Bos taurus Centrosomal protein 170 (CEP170) [E1BGI2]

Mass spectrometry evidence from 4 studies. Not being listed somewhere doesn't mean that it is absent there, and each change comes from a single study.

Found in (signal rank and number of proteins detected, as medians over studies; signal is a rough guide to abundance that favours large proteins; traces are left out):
- arcuate nucleus  rank 620 of 4300 (1 study)
- testis  rank 1100 of 4400 (1 study)
- MDBK cells  rank 1400 of 3100 (1 study)
- MDBK cells (Bos taurus with Caprine alphaherpesvirus 1)  rank 1400 of 3100 (1 study)
- myoblasts  rank 2700 of 4800 (1 study)